**Abcc8 (ATP-binding cassette, sub-family C (CFTR/MRP), member 8), Mus musculus [B2RUS7]**

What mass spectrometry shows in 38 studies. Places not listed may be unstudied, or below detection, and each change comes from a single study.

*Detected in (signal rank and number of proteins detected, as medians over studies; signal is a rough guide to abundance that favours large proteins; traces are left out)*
- pancreatic islets: no. 370 of 5700 (4 studies, 300 to 760)
- MIN6 cells: no. 690 of 5600 (2 studies, 340 to 1000)
- cardiomyocytes: no. 880 of 5500 (1 study)
- left atrium: no. 1500 of 5500 (1 study)
- right atrium: no. 1500 of 5500 (1 study)
- right ventricle: no. 1900 of 5100 (1 study)
- thalamus: no. 3200 of 8800 (1 study)
- cerebral cortex: no. 3100 of 7900 (2 studies, 2800 to 3400)
- dentate gyrus: no. 2700 of 4700 (1 study)
- heart: no. 2800 of 5200 (4 studies, 2100 to 3800)
- prefrontal cortex: no. 3200 of 6300 (2 studies, 2600 to 3800)
- cortex: no. 3300 of 6700 (1 study)
- brain: no. 3700 of 6700 (10 studies, middle half 3200 to 4000)
- heart left ventricle: no. 3300 of 5100 (1 study)
- hippocampus: no. 3900 of 6700 (6 studies, 2900 to 4600)
- cerebellum: no. 4300 of 6700 (2 studies, 4100 to 4500)
- liver: no. 5500 of 11000 (1 study)
- kidney: no. 5600 of 11000 (1 study)

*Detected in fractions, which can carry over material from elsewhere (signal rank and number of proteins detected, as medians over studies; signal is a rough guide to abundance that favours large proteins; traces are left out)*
- cerebral cortex, synaptoneurosomes: no. 2300 of 8600 (1 study)

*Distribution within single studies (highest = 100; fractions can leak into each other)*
- brain 100, liver 38, kidney 35

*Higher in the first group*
- brain of C57BL/6J mice | 4 weeks vs 1 week of age | 1.7x (n=9)

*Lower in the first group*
- right ventricle of adult mice | high-fat diet, L-NAME and chronic hypoxia vs standard chow diet | 1.7x (n=4)

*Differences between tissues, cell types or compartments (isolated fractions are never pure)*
- Mus musculus | kidney vs brain | 2.9x lower (n=2)
- heart tissue of mice | left atrium vs left ventricle | 2.4x higher (n=3)
- Mus musculus | liver vs brain | 2.7x lower (n=2)